# Probable carboxylesterase 13 (CXE13) in Arabidopsis thaliana

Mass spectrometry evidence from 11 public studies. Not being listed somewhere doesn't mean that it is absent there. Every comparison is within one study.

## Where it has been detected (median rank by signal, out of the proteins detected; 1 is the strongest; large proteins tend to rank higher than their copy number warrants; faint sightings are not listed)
• seedling: rank 1700 of 4400 (8 studies, middle half 1200 to 2800)

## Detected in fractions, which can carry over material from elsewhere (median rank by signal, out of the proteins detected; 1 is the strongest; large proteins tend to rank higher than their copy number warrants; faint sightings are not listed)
• hypocotyl, cytosol: rank 410 of 2900 (1 study)

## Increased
• seeds of Arabidopsis thaliana Col-0 | 48 h vs 26 h after imbibition | 4.9x (n=3)
• seedlings of Arabidopsis thaliana Col-0 | 150 mM NaCl for 2 days vs untreated, in Col-0 | 3.3x (n=3)
• rof1 rof2 double mutant Arabidopsis thaliana seedlings vs wild-type Arabidopsis thaliana seedlings | rof1 rof2 double mutant vs wild type, both at 22 °C | 2.1x (n=3)
• Arabidopsis thaliana Col-0 plants | carbon starvation vs control with carbon | 1.5x (n=4)
• Arabidopsis thaliana Col-0 plants | nitrogen starvation vs control with nitrogen | 2.9x (n=4)
• Arabidopsis thaliana plants | carbon starvation vs control with carbon, in atg5 knockout | 2.3x (n=4)
• Arabidopsis thaliana plants | nitrogen starvation vs control with nitrogen, in atg5 knockout | 1.6x (n=4); this study has 3 more such comparisons

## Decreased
• seeds of Arabidopsis thaliana Col-0 | 72 h vs 48 h after imbibition | 1.6x (n=3)